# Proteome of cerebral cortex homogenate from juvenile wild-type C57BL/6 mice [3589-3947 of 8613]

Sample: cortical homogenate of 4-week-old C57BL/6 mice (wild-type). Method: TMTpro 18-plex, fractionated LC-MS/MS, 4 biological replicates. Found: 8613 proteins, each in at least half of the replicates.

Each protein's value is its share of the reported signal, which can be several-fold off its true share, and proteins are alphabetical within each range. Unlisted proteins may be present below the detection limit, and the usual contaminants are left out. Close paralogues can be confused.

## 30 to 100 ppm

| symbol | accession | name |
| --- | --- | --- |
| Aamdc | Q8R0P4 | Mth938 domain-containing protein |
| Aars2 | Q14CH7 | Alanine--tRNA ligase, mitochondrial |
| Abca1 | P41233 | Phospholipid-transporting ATPase ABCA1 |
| Abcb9 | Q9JJ59 | ABC-type oligopeptide transporter ABCB9 |
| Abcc4 | E9Q236 | ATP-binding cassette sub-family C member 4 |
| Abhd17b | Q7M759 | Alpha/beta hydrolase domain-containing protein 17B |
| Abhd3 | Q91ZH7 | Phospholipase ABHD3 |
| Abl1 | P00520 | Tyrosine-protein kinase ABL1 |
| Acadsb | Q9DBL1 | Short/branched chain specific acyl-CoA dehydrogenase, mitochondrial |
| Acan | Q61282 | Aggrecan core protein |
| Ache | P21836 | Acetylcholinesterase |
| Acot13 | Q9CQR4 | Acyl-coenzyme A thioesterase 13 |
| Actg1 | P63260 | Actin, cytoplasmic 2 |
| Adnp | Q9Z103 | Activity-dependent neuroprotector homeobox protein |
| Agpat5 | Q9D1E8 | 1-acyl-sn-glycerol-3-phosphate acyltransferase epsilon |
| Amot | Q8VHG2 | Angiomotin |
| Ankrd13d | Q6PD24 | Ankyrin repeat domain-containing protein 13D |
| Ano10 | Q8BH79 | Anoctamin-10 |
| Ap3m1 | Q9JKC8 | AP-3 complex subunit mu-1 |
| Apba2 | P98084 | Amyloid-beta A4 precursor protein-binding family A member 2 |
| Apip | Q9WVQ5 | Methylthioribulose-1-phosphate dehydratase |
| Arfip1 | G5E8V9 | Arfaptin-1 |
| Arhgdib | Q61599 | Rho GDP-dissociation inhibitor 2 |
| Arhgef10l | A2AWP8 | Rho guanine nucleotide exchange factor 10-like protein |
| Arl1 | P61211 | ADP-ribosylation factor-like protein 1 |
| Arl3 | Q9WUL7 | ADP-ribosylation factor-like protein 3 |
| Arpin | Q9D0A3 | Arpin |
| As3mt | Q91WU5 | Arsenite methyltransferase |
| Aspa | Q8R3P0 | Aspartoacylase |
| Atg3 | Q9CPX6 | Ubiquitin-like-conjugating enzyme ATG3 |
| Atg5 | Q99J83 | Autophagy protein 5 |
| Bag2 | Q91YN9 | BAG family molecular chaperone regulator 2 |
| Bbs7 | Q8K2G4 | BBSome complex member BBS7 |
| Bcam | Q9R069 | Basal cell adhesion molecule |
| Bcat2 | O35855 | Branched-chain-amino-acid aminotransferase, mitochondrial |
| Bin2 | D3Z6Q9 | Bridging integrator 2 |
| Blvrb | Q923D2 | Flavin reductase (NADPH) |
| Brcc3 | P46737 | Lys-63-specific deubiquitinase BRCC36 |
| Bsdc1 | Q80Y55 | BSD domain-containing protein 1 |
| Btf3 | Q64152 | Transcription factor BTF3 |
| Ca1 | P13634 | Carbonic anhydrase 1 |
| Cacna1i | E9Q7P2 | Voltage-dependent T-type calcium channel subunit alpha |
| Cacnb1 | Q8R3Z5 | Voltage-dependent L-type calcium channel subunit beta-1 |
| Capns1 | O88456 | Calpain small subunit 1 |
| Cavin2 | Q63918 | Caveolae-associated protein 2 |
| Cbx5 | Q61686 | Chromobox protein homolog 5 |
| Ccm2 | Q8K2Y9 | Cerebral cavernous malformations protein 2 homolog |
| Cdc42ep4 | Q9JM96 | Cdc42 effector protein 4 |
| Cdh12 | Q5RJH3 | Cadherin-12 |
| Cdk5rap3 | Q99LM2 | CDK5 regulatory subunit-associated protein 3 |
| Chd2 | E9PZM4 | Chromodomain-helicase-DNA-binding protein 2 |
| Chtop | Q9CY57 | Chromatin target of PRMT1 protein |
| Cisd2 | Q9CQB5 | CDGSH iron-sulfur domain-containing protein 2 |
| Clic1 | Q9Z1Q5 | Chloride intracellular channel protein 1 |
| Cnot10 | Q8BH15 | CCR4-NOT transcription complex subunit 10 |
| Cnot4 | Q8BT14 | CCR4-NOT transcription complex subunit 4 |
| Cnst | Q8CBC4 | Consortin |
| Col1a2 | Q01149 | Collagen alpha-2(I) chain |
| Col4a2 | P08122 | Collagen alpha-2(IV) chain |
| Commd8 | Q9CZG3 | COMM domain-containing protein 8 |
| Comt | O88587 | Catechol O-methyltransferase |
| Cp | Q61147 | Ceruloplasmin |
| Cpeb2 | Q812E0 | Cytoplasmic polyadenylation element-binding protein 2 |
| Cpne3 | Q8BT60 | Copine-3 |
| Cr1l | Q64735 | Complement component receptor 1-like protein |
| Csad | Q9DBE0 | Cysteine sulfinic acid decarboxylase |
| Csmd3 | Q80T79 | CUB and sushi domain-containing protein 3 |
| Ctbp2 | P56546 | C-terminal-binding protein 2 |
| Cth | Q8VCN5 | Cystathionine gamma-lyase |
| Ctps2 | P70303 | CTP synthase 2 |
| Ctsl | P06797 | Procathepsin L |
| Cux1 | P53564 | Homeobox protein cut-like 1 |
| Cwc22 | Q8C5N3 | Pre-mRNA-splicing factor CWC22 homolog |
| D17h6s53e | Q9Z1R4 | Uncharacterized protein C6orf47 homolog |
| Dap3 | Q9ER88 | Small ribosomal subunit protein mS29 |
| Dcakd | Q8BHC4 | Dephospho-CoA kinase domain-containing protein |
| Dcxr | Q91X52 | L-xylulose reductase |
| Ddn | Q80TS7 | Dendrin |
| Dennd10 | Q9D8N2 | DENN domain-containing protein 10 |
| Dennd1a | Q8K382 | DENN domain-containing protein 1A |
| Dglucy | Q8BH86 | D-glutamate cyclase, mitochondrial |
| Dhodh | O35435 | Dihydroorotate dehydrogenase (quinone), mitochondrial |
| Dis3 | Q9CSH3 | Exosome complex exonuclease RRP44 |
| Dkc1 | Q9ESX5 | H/ACA ribonucleoprotein complex subunit DKC1 |
| Dkk3 | Q9QUN9 | Dickkopf-related protein 3 |
| Dock2 | Q8C3J5 | Dedicator of cytokinesis protein 2 |
| Edc3 | Q8K2D3 | Enhancer of mRNA-decapping protein 3 |
| Eif2b4 | Q61749 | Translation initiation factor eIF2B subunit delta |
| Eif2b5 | Q8CHW4 | Translation initiation factor eIF2B subunit epsilon |
| Elac2 | Q80Y81 | Zinc phosphodiesterase ELAC protein 2 |
| Elapor2 | Q3UZV7 | Endosome/lysosome-associated apoptosis and autophagy regulator family member 2 |
| Elfn1 | Q8C8T7 | Protein ELFN1 |
| Enpep | P16406 | Glutamyl aminopeptidase |
| Entpd1 | P55772 | Ectonucleoside triphosphate diphosphohydrolase 1 |
| Entpd2 | O55026 | Ectonucleoside triphosphate diphosphohydrolase 2 |
| Entpd3 | Q8BFW6 | Ectonucleoside triphosphate diphosphohydrolase 3 |
| Epb41l4b | Q9JMC8 | Band 4.1-like protein 4B |
| Epha5 | Q60629 | Ephrin type-A receptor 5 |
| Erbb4 | Q61527 | Receptor tyrosine-protein kinase erbB-4 |
| Extl3 | Q9WVL6 | Exostosin-like 3 |
| Fads1 | Q920L1 | Acyl-CoA (8-3)-desaturase |
| Fahd1 | Q8R0F8 | Oxaloacetate tautomerase FAHD1, mitochondrial |
| Fam110b | Q8C739 | Protein FAM110B |
| Fam184a | E9PW83 | Family with sequence similarity 184, member A |
| Fam185a | Q7TPD2 | Protein FAM185A |
| Fam210a | Q8BGY7 | Protein FAM210A |
| Fam91a1 | Q3UVG3 | Protein FAM91A1 |
| Fbl | P35550 | rRNA 2'-O-methyltransferase fibrillarin |
| Fbln5 | Q9WVH9 | Fibulin-5 |
| Fbxl20 | Q9CZV8 | F-box/LRR-repeat protein 20 |
| Fbxo42 | Q6PDJ6 | F-box only protein 42 |
| Fig4 | Q91WF7 | Polyphosphoinositide phosphatase |
| Foxred1 | Q3TQB2 | FAD-dependent oxidoreductase domain-containing protein 1 |
| Fryl | F8VQ05 | FRY like transcription coactivator |
| Fyttd1 | Q91Z49 | UAP56-interacting factor |
| Gabrb1 | P50571 | Gamma-aminobutyric acid receptor subunit beta-1 |
| Gabrd | P22933 | Gamma-aminobutyric acid receptor subunit delta |
| Gcdh | Q60759 | Glutaryl-CoA dehydrogenase, mitochondrial |
| Gcsh | Q91WK5 | Glycine cleavage system H protein, mitochondrial |
| Ggps1 | Q9WTN0 | Geranylgeranyl pyrophosphate synthase |
| Ghitm | Q91VC9 | Growth hormone-inducible transmembrane protein |
| Gm20521 | D3Z5F7 | Bcl-2-like protein 2 |
| Gmppa | Q922H4 | Mannose-1-phosphate guanylyltransferase regulatory subunit alpha |
| Gmpr | Q9DCZ1 | GMP reductase 1 |
| Gnb4 | P29387 | Guanine nucleotide-binding protein subunit beta-4 |
| Gng12 | Q9DAS9 | Guanine nucleotide-binding protein G(I)/G(S)/G(O) subunit gamma-12 |
| Gng4 | P50153 | Guanine nucleotide-binding protein G(I)/G(S)/G(O) subunit gamma-4 |
| Gnpat | P98192 | Dihydroxyacetone phosphate acyltransferase |
| GOLGA7B | Q9D428 | Golgin subfamily A member 7B |
| Gpaa1 | Q9WTK3 | GPI-anchor transamidase component GPAA1 |
| Gpt | Q8QZR5 | Alanine aminotransferase 1 |
| Grid2 | Q61625 | Glutamate receptor ionotropic, delta-2 |
| Grk3 | Q3UYH7 | G protein-coupled receptor kinase 3 |
| Grm4 | Q68EF4 | Metabotropic glutamate receptor 4 |
| Gtf2f2 | Q8R0A0 | General transcription factor IIF subunit 2 |
| Hapln4 | Q80WM4 | Hyaluronan and proteoglycan link protein 4 |
| Hax1 | O35387 | HCLS1-associated protein X-1 |
| Hccs | P53702 | Holocytochrome c-type synthase |
| Hdhd5 | Q91WM2 | Haloacid dehalogenase-like hydrolase domain-containing 5 |
| Hmbs | P22907 | Porphobilinogen deaminase |
| Hmga1 | P17095 | High mobility group protein HMG-I/HMG-Y |
| Hs1bp3 | Q3TC93 | HCLS1-binding protein 3 |
| Hsd17b8 | P50171 | (3R)-3-hydroxyacyl-CoA dehydrogenase |
| Hspa12b | Q9CZJ2 | Heat shock 70 kDa protein 12B |
| Hspa13 | Q8BM72 | Heat shock 70 kDa protein 13 |
| Hspa14 | Q99M31 | Heat shock 70 kDa protein 14 |
| Htra1 | Q9R118 | Serine protease HTRA1 |
| Ift81 | O35594 | Intraflagellar transport protein 81 homolog |
| Igbp1 | Q61249 | Immunoglobulin-binding protein 1 |
| Ilkap | Q8R0F6 | Integrin-linked kinase-associated serine/threonine phosphatase 2C |
| Ilvbl | Q8BU33 | 2-hydroxyacyl-CoA lyase 2 |
| Impdh1 | P50096 | Inosine-5'-monophosphate dehydrogenase 1 |
| Inpp4b | Q6P1Y8 | Type II inositol 3,4-bisphosphate 4-phosphatase |
| Inpp5b | Q8K337 | Type II inositol 1,4,5-trisphosphate 5-phosphatase |
| Ip6k1 | Q6PD10 | Inositol hexakisphosphate kinase 1 |
| Irs2 | P81122 | Insulin receptor substrate 2 |
| Isca1 | Q9D924 | Iron-sulfur cluster assembly 1 homolog, mitochondrial |
| Isoc2a | P85094 | Isochorismatase domain-containing protein 2A |
| Jam3 | Q9D8B7 | Junctional adhesion molecule C |
| Kbtbd2 | G3X9X1 | Kelch repeat and BTB domain-containing protein 2 |
| Kcnq3 | Q8K3F6 | Potassium voltage-gated channel subfamily KQT member 3 |
| Kdsr | Q6GV12 | 3-ketodihydrosphingosine reductase |
| Kif13b | A0A286YCV9 | Kinesin-like protein |
| Kirrel2 | Q7TSU7 | Kin of IRRE-like protein 2 |
| Lamtor2 | Q9JHS3 | Ragulator complex protein LAMTOR2 |
| Lamtor3 | O88653 | Ragulator complex protein LAMTOR3 |
| Larp4 | Q8BWW4 | La-related protein 4 |
| Larp6 | Q8BN59 | La-related protein 6 |
| Lbr | Q3U9G9 | Delta(14)-sterol reductase LBR |
| Letmd1 | Q924L1 | LETM1 domain-containing protein 1 |
| Lims1 | Q99JW4 | LIM and senescent cell antigen-like-containing domain protein 1 |
| Lin7c | O88952 | Protein lin-7 homolog C |
| Lman1 | Q9D0F3 | Protein ERGIC-53 |
| Lman2l | P59481 | VIP36-like protein |
| Lrfn2 | Q80TG9 | Leucine-rich repeat and fibronectin type-III domain-containing protein 2 |
| Lrfn5 | Q8BXA0 | Leucine-rich repeat and fibronectin type-III domain-containing protein 5 |
| Lsm14a | Q8K2F8 | Protein LSM14 homolog A |
| Ly6h | Q9WUC3 | Lymphocyte antigen 6H |
| Lysmd2 | Q9D7V2 | LysM and putative peptidoglycan-binding domain-containing protein 2 |
| M6pr | P24668 | Cation-dependent mannose-6-phosphate receptor |
| Mad1l1 | Q9WTX8 | Mitotic spindle assembly checkpoint protein MAD1 |
| Map3k10 | Q66L42 | Mitogen-activated protein kinase kinase kinase 10 |
| Marchf5 | Q3KNM2 | E3 ubiquitin-protein ligase MARCHF5 |
| Mars2 | Q499X9 | Methionine--tRNA ligase, mitochondrial |
| Mcat | Q8R3F5 | Malonyl-CoA-acyl carrier protein transacylase, mitochondrial |
| Mdp1 | Q9D967 | Magnesium-dependent phosphatase 1 |
| Memo1 | Q91VH6 | Protein MEMO1 |
| Mertk | Q60805 | Tyrosine-protein kinase Mer |
| Mfsd4a | Q6PDC8 | Major facilitator superfamily domain-containing protein 4A |
| Micos10 | Q7TNS2 | MICOS complex subunit Mic10 |
| Mief1 | Q8BGV8 | Mitochondrial dynamics protein MID51 |
| Minpp1 | Q9Z2L6 | Multiple inositol polyphosphate phosphatase 1 |
| Mkln1 | O89050 | Muskelin |
| Mmaa | Q8C7H1 | Methylmalonic aciduria type A homolog, mitochondrial |
| Mobp | Q9D2P8 | Myelin-associated oligodendrocyte basic protein |
| Mpst | Q99J99 | 3-mercaptopyruvate sulfurtransferase |
| Mrpl1 | Q99N96 | Large ribosomal subunit protein uL1m |
| Mrpl10 | Q3TBW2 | Large ribosomal subunit protein uL10m |
| Mrpl12 | Q9DB15 | Large ribosomal subunit protein bL12m |
| Mrpl38 | Q8K2M0 | Large ribosomal subunit protein mL38 |
| Mrpl47 | Q8K2Y7 | Large ribosomal subunit protein uL29m |
| Mrps15 | Q9DC71 | Small ribosomal subunit protein uS15m |
| Mrrf | Q9D6S7 | Ribosome-recycling factor, mitochondrial |
| Msh2 | P43247 | DNA mismatch repair protein Msh2 |
| Msrb2 | Q78J03 | Methionine-R-sulfoxide reductase B2, mitochondrial |
| mt-Nd2 | P03893 | NADH-ubiquinone oxidoreductase chain 2 |
| Mtmr12 | Q80TA6 | Myotubularin-related protein 12 |
| Mto1 | Q923Z3 | 5-taurinomethyluridine-[tRNA] synthase subunit MTO1, mitochondrial |
| Mvb12b | Q6KAU4 | Multivesicular body subunit 12B |
| Mvp | Q9EQK5 | Major vault protein |
| Myg1 | Q9JK81 | MYG1 exonuclease |
| Nacc1 | Q7TSZ8 | Nucleus accumbens-associated protein 1 |
| Napepld | Q8BH82 | N-acyl-phosphatidylethanolamine-hydrolyzing phospholipase D |
| Naprt | Q8CC86 | Nicotinate phosphoribosyltransferase |
| Nat10 | Q8K224 | RNA cytidine acetyltransferase |
| Nat14 | Q8BVG8 | Probable N-acetyltransferase 14 |
| Ncor2 | Q9WU42 | Nuclear receptor corepressor 2 |
| Nemf | Q8CCP0 | Ribosome quality control complex subunit NEMF |
| Neurl4 | Q5NCX5 | Neuralized-like protein 4 |
| Nexn | Q7TPW1 | Nexilin |
| Nf2 | P46662 | Merlin |
| Nipbl | Q6KCD5 | Nipped-B-like protein |
| Nol3 | Q9D1X0 | Nucleolar protein 3 |
| Nudcd1 | Q6PIP5 | NudC domain-containing protein 1 |
| Numb | Q9QZS3 | Protein numb homolog |
| Nup188 | Q6ZQH8 | Nucleoporin NUP188 |
| Nup85 | Q8R480 | Nuclear pore complex protein Nup85 |
| Nup88 | Q8CEC0 | Nuclear pore complex protein Nup88 |
| Nxf1 | Q99JX7 | Nuclear RNA export factor 1 |
| Oxnad1 | Q8VE38 | Oxidoreductase NAD-binding domain-containing protein 1 |
| P2ry12 | Q9CPV9 | P2Y purinoceptor 12 |
| Pacsin3 | Q99JB8 | Protein kinase C and casein kinase II substrate protein 3 |
| Pafah1b3 | Q61205 | Platelet-activating factor acetylhydrolase IB subunit alpha1 |
| Paox | Q8C0L6 | Peroxisomal N(1)-acetyl-spermine/spermidine oxidase |
| Pbdc1 | Q9D0B6 | Protein PBDC1 |
| Pcdhac2 | Q91Y09 | Protocadherin alpha C2 |
| Pcnp | Q6P8I4 | PEST proteolytic signal-containing nuclear protein |
| Pcsk1n | Q9QXV0 | ProSAAS |
| Pdcl3 | Q8BVF2 | Phosducin-like protein 3 |
| Pde12 | Q3TIU4 | 2',5'-phosphodiesterase 12 |
| Pdgfrb | P05622 | Platelet-derived growth factor receptor beta |
| Pef1 | Q8BFY6 | Peflin |
| Pelp1 | Q9DBD5 | Proline-, glutamic acid- and leucine-rich protein 1 |
| Pgs1 | Q8BHF7 | CDP-diacylglycerol--glycerol-3-phosphate 3-phosphatidyltransferase, mitochondrial |
| Phactr3 | Q8BYK5 | Phosphatase and actin regulator 3 |
| Phf14 | Q9D4H9 | PHD finger protein 14 |
| Phip | Q8VDD9 | PH-interacting protein |
| Phkg1 | P07934 | Phosphorylase b kinase gamma catalytic chain, skeletal muscle/heart isoform |
| Pi4kb | Q8BKC8 | Phosphatidylinositol 4-kinase beta |
| Pigk | Q9CXY9 | GPI-anchor transamidase |
| Pkia | P63248 | cAMP-dependent protein kinase inhibitor alpha |
| Pla2g6 | P97819 | 85/88 kDa calcium-independent phospholipase A2 |
| Pld2 | P97813 | Phospholipase D2 |
| Plin3 | Q9DBG5 | Perilipin-3 |
| Pltp | P55065 | Phospholipid transfer protein |
| Poldip3 | Q8BG81 | Polymerase delta-interacting protein 3 |
| Pomgnt2 | Q8BW41 | Protein O-linked-mannose beta-1,4-N-acetylglucosaminyltransferase 2 |
| Ppil1 | Q9D0W5 | Peptidyl-prolyl cis-trans isomerase-like 1 |
| Ppm1l | Q8BHN0 | Protein phosphatase 1L |
| Ppox | P51175 | Protoporphyrinogen oxidase |
| Ppp1cc | P63087 | Serine/threonine-protein phosphatase PP1-gamma catalytic subunit |
| Ppp1r13b | Q62415 | Apoptosis-stimulating of p53 protein 1 |
| Ppp1r37 | Q8BKR5 | Protein phosphatase 1 regulatory subunit 37 |
| Ppp1r3f | Q9JIG4 | Protein phosphatase 1 regulatory subunit 3F |
| Ppp4r3a | Q6P2K6 | Serine/threonine-protein phosphatase 4 regulatory subunit 3A |
| Prag1 | Q571I4 | Inactive tyrosine-protein kinase PRAG1 |
| Prkaa1 | Q5EG47 | 5'-AMP-activated protein kinase catalytic subunit alpha-1 |
| Prpf4 | Q9DAW6 | U4/U6 small nuclear ribonucleoprotein Prp4 |
| Ptn | P63089 | Pleiotrophin |
| Ptpn3 | A2ALK8 | Tyrosine-protein phosphatase non-receptor type 3 |
| Ptpre | P49446 | Receptor-type tyrosine-protein phosphatase epsilon |
| Ptprk | P35822 | Receptor-type tyrosine-protein phosphatase kappa |
| Rab33a | P97950 | Ras-related protein Rab-33A |
| Rad21 | Q61550 | Double-strand-break repair protein rad21 homolog |
| Raf1 | Q99N57 | RAF proto-oncogene serine/threonine-protein kinase |
| Ralyl | Q8BTF8 | RNA-binding Raly-like protein |
| Ramac | Q9CQY2 | RNA guanine-N7 methyltransferase activating subunit |
| Rapgefl1 | Q68EF8 | Rap guanine nucleotide exchange factor-like 1 |
| Rasa2 | P58069 | Ras GTPase-activating protein 2 |
| Rbbp5 | Q8BX09 | Retinoblastoma-binding protein 5 |
| Rbck1 | Q9WUB0 | RanBP-type and C3HC4-type zinc finger-containing protein 1 |
| Rell2 | Q8BRJ3 | RELT-like protein 2 |
| Rmc1 | Q8VC42 | Regulator of MON1-CCZ1 complex |
| Rnf20 | Q5DTM8 | E3 ubiquitin-protein ligase BRE1A |
| Rnf31 | Q924T7 | E3 ubiquitin-protein ligase RNF31 |
| Rpl22 | P67984 | Large ribosomal subunit protein eL22 |
| Rps21 | Q9CQR2 | Small ribosomal subunit protein eS21 |
| Rras | P10833 | Ras-related protein R-Ras |
| Rrp12 | Q6P5B0 | RRP12-like protein |
| Rsl1d1 | Q8BVY0 | Ribosomal L1 domain-containing protein 1 |
| Rwdd1 | Q9CQK7 | RWD domain-containing protein 1 |
| Samhd1 | Q60710 | Deoxynucleoside triphosphate triphosphohydrolase SAMHD1 |
| Sdc4 | O35988 | Syndecan-4 |
| Sdf4 | Q61112 | 45 kDa calcium-binding protein |
| Sec11a | Q9R0P6 | Signal peptidase complex catalytic subunit SEC11A |
| Sec62 | Q8BU14 | Translocation protein SEC62 |
| Selenoo | Q9DBC0 | Protein adenylyltransferase SelO, mitochondrial |
| Sgpl1 | Q8R0X7 | Sphingosine-1-phosphate lyase 1 |
| Sipa1l2 | Q80TE4 | Signal-induced proliferation-associated 1-like protein 2 |
| Sirt5 | Q8K2C6 | NAD-dependent protein deacylase sirtuin-5, mitochondrial |
| Slc12a9 | Q99MR3 | Solute carrier family 12 member 9 |
| Slc25a14 | Q9Z2B2 | Brain mitochondrial carrier protein 1 |
| Slc7a5 | Q9Z127 | Large neutral amino acids transporter small subunit 1 |
| Slit1 | Q80TR4 | Slit homolog 1 protein |
| Slitrk4 | Q810B8 | SLIT and NTRK-like protein 4 |
| Smad4 | P97471 | Mothers against decapentaplegic homolog 4 |
| Snrpd3 | P62320 | Small nuclear ribonucleoprotein Sm D3 |
| Snrpg | P62309 | Small nuclear ribonucleoprotein G |
| Sntb1 | Q99L88 | Beta-1-syntrophin |
| Snx13 | Q6PHS6 | Sorting nexin-13 |
| Snx15 | Q91WE1 | Sorting nexin-15 |
| Spats2 | Q8K1N4 | Spermatogenesis-associated serine-rich protein 2 |
| Sqor | Q9R112 | Sulfide:quinone oxidoreductase, mitochondrial |
| Srprb | P47758 | Signal recognition particle receptor subunit beta |
| Srsf10 | Q9R0U0 | Serine/arginine-rich splicing factor 10 |
| Ssbp1 | Q9CYR0 | Single-stranded DNA-binding protein, mitochondrial |
| St8sia3 | Q64689 | Alpha-N-acetylneuraminate alpha-2,8-sialyltransferase ST8SIA3 |
| Stam2 | O88811 | Signal transducing adapter molecule 2 |
| Stat5b/Stat5a | P42232 | Signal transducer and activator of transcription 5B |
| Stk11 | Q9WTK7 | Serine/threonine-protein kinase STK11 |
| Stx16 | Q8BVI5 | Syntaxin-16 |
| Stx5 | Q8K1E0 | Syntaxin-5 |
| Stx7 | O70439 | Syntaxin-7 |
| Stx8 | O88983 | Syntaxin-8 |
| Sun1 | Q9D666 | SUN domain-containing protein 1 |
| Syne2 | Q6ZWQ0 | Nesprin-2 |
| Tbc1d22a | Q8R5A6 | TBC1 domain family member 22A |
| Tbc1d22b | Q80VE5 | TBC1 domain family, member 22B |
| Tecr | Q9CY27 | Very-long-chain enoyl-CoA reductase |
| Thoc1 | Q8R3N6 | THO complex subunit 1 |
| Tm9sf3 | Q9ET30 | Transmembrane 9 superfamily member 3 |
| Tmem109 | Q3UBX0 | Voltage-gated monoatomic cation channel TMEM109 |
| Tmem121b | Q99MX7 | Transmembrane protein 121B |
| Tmem33 | Q9CR67 | Transmembrane protein 33 |
| Tmem9b | Q9JJR8 | Transmembrane protein 9B |
| Tmod3 | Q9JHJ0 | Tropomodulin-3 |
| Tnpo1 | Q8BFY9 | Transportin-1 |
| Tomm22 | Q9CPQ3 | Mitochondrial import receptor subunit TOM22 homolog |
| Trim33 | Q99PP7 | E3 ubiquitin-protein ligase TRIM33 |
| Tspan7 | Q62283 | Tetraspanin-7 |
| Ttc5 | Q99LG4 | Tetratricopeptide repeat protein 5 |
| Tubgcp2 | Q921G8 | Gamma-tubulin complex component 2 |
| Txndc9 | Q9CQ79 | Thioredoxin domain-containing protein 9 |
| Tyw5 | A2RSX7 | tRNA wybutosine-synthesizing protein 5 |
| Ube2i | P63280 | SUMO-conjugating enzyme UBC9 |
| Ubl7 | Q91W67 | Ubiquitin-like protein 7 |
| Uckl1 | Q91YL3 | Uridine-cytidine kinase-like 1 |
| Unc5a | Q8K1S4 | Netrin receptor UNC5A |
| Usp46 | P62069 | Ubiquitin carboxyl-terminal hydrolase 46 |
| Vipas39 | Q8BGQ1 | Spermatogenesis-defective protein 39 homolog |
| Washc1 | Q8VDD8 | WASH complex subunit 1 |
| Wrnip1 | Q91XU0 | ATPase WRNIP1 |
| Wwc1 | Q5SXA9 | Protein KIBRA |
| Wwp1 | Q8BZZ3 | NEDD4-like E3 ubiquitin-protein ligase WWP1 |
| Yars2 | Q8BYL4 | Tyrosine--tRNA ligase, mitochondrial |
| Ybx1 | P62960 | Y-box-binding protein 1 |
| Yjefn3 | F6W8I0 | YjeF N-terminal domain-containing protein 3 |
| Zc3h7b | F8VPP8 | Zinc finger CCCH type containing 7B |
| Zdhhc5 | Q8VDZ4 | Palmitoyltransferase ZDHHC5 |